== Paxillin (Pxn), Rattus norvegicus ==

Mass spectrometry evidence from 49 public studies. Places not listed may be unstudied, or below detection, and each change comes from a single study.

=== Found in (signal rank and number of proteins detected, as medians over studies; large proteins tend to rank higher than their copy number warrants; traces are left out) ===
* Sertoli cells [rank 760 of 4400 (1 study)]
* astrocytes [rank 800 of 3700 (1 study)]
* glomerulus [rank 1100 of 6200 (1 study)]
* lung [rank 1100 of 5100 (3 studies, 920 to 1200)]
* spermatids [rank 1000 of 4200 (1 study)]
* heart left ventricle [rank 1000 of 3400 (3 studies, 610 to 2200)]
* bone marrow mesenchymal stromal cells [rank 1500 of 7300 (1 study)]
* spermatocytes [rank 1200 of 4300 (1 study)]
* kidney tubules [rank 1600 of 5900 (1 study)]
* heart ventricle [rank 940 of 2100 (1 study)]
* kidney [rank 1300 of 4000 (6 studies, 900 to 3500)]
* spleen [rank 1100 of 2600 (1 study)]
* left ventricle [rank 1600 of 5400 (1 study)]
* right ventricle [rank 1600 of 5300 (1 study)]
* thymus [rank 1400 of 3800 (1 study)]
* left atrium [rank 1700 of 5600 (1 study)]
* right atrium [rank 1800 of 5700 (1 study)]
* heart [rank 1600 of 4200 (9 studies, middle half 1200 to 2100)]
* cardiac fibroblasts [rank 1300 of 2800 (1 study)]
* liver [rank 1600 of 3700 (7 studies, 1100 to 2500)]
* testis [rank 1500 of 2900 (3 studies, 1300 to 1900)]
* cardiomyocytes [rank 1900 of 4000 (3 studies, 1500 to 2300)]
* neurointermediate lobe of pituitary [rank 2700 of 7400 (2 studies, 2400 to 3000)]
* prostate [rank 2000 of 3900 (1 study)]
* lateral septum [rank 2100 of 3800 (1 study)]
* RCS cells [rank 2000 of 3400 (1 study)]
* spinal cord [rank 2200 of 3900 (2 studies, 1100 to 3300)]
* skeletal muscle [rank 2100 of 3400 (1 study)]
* INS-1 832/13 cells [rank 2100 of 3200 (1 study)]
* trigeminal ganglion [rank 2800 of 4800 (1 study)]
* submandibular gland [rank 2800 of 4700 (1 study)]
* INS-1E cells [rank 4400 of 10000 (1 study)]
* hippocampus [rank 3800 of 7300 (2 studies, 3800 to 3900)]
* heart primordium [rank 3800 of 7200 (1 study)]
* cultured neuronal cells [rank 3600 of 6300 (1 study)]
* primitive heart tube [rank 4500 of 7100 (1 study)]

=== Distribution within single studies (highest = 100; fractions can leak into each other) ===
* lung 100, kidney 93, spleen 65, heart 58, down to brain 12
* lung 100, kidney 78, testis 54, skeletal muscle 42
* fractions of INS-1E cells: cytoplasm 100, whole 50, nucleus 9, membranes 5

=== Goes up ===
* membrane-enriched fraction of rat L6 myoblast cell line differentiated into myotubes; 3 days of differentiation vs undifferentiated myoblasts: 1.7-fold (n=3)
* membrane-enriched fraction of rat L6 myoblast cell line differentiated into myotubes; 7-day myotubes vs undifferentiated myoblasts: 1.9-fold (n=3)

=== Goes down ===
* angiotumoroids of primary rat breast tumor cells co-cultured with adipose-derived microvascular fragments in low-attachment culture vs spheroids of primary rat breast tumor cells grown in low-attachment culture; angiotumoroid (tumor cells plus microvascular fragments) vs tumor cell spheroid: 1.5-fold (n=4)

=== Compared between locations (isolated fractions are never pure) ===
* Rattus norvegicus; cardiac fibroblasts vs cardiomyocytes: 1.8-fold higher (n=3)
* Rattus norvegicus INS-1E cells; membrane fraction vs total lysate: 13-fold lower (n=3)
* Rattus norvegicus INS-1E cells; nucleus vs total lysate: 5.8-fold lower (n=3)
* Rattus norvegicus; tubules vs glomeruli, after ex vivo perifusion: 1.8-fold lower (n=3)
* Rattus norvegicus; skeletal muscle vs liver, both fresh frozen: 2.7-fold higher (n=4)
* Rattus norvegicus; leg muscle vs kidney: 1.7-fold lower (n=4)
* Rattus norvegicus; testis vs liver, both fresh frozen: 2.7-fold higher (n=4)

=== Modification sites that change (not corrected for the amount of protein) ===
* S126 and/or S130 phosphorylation (Q66H76): differentiated rat L6 myotubes; hyperosmotic stress vs untreated: 1.5-fold lower (n=3)
* S140 phosphorylation (Q66H76): differentiated rat L6 myotubes; hyperosmotic stress vs untreated: 2.4-fold higher (n=3)
* S143 phosphorylation (Q66H76): differentiated rat L6 myotubes; aripiprazole vs untreated: quantified only in aripiprazole (n=4)
* S335 phosphorylation (Q66H76): differentiated rat L6 myotubes; aripiprazole vs untreated: 1.7-fold higher (n=4)
* Y88 phosphorylation (Q66H76): differentiated rat L6 myotubes; aripiprazole vs untreated: 2-fold lower (n=4)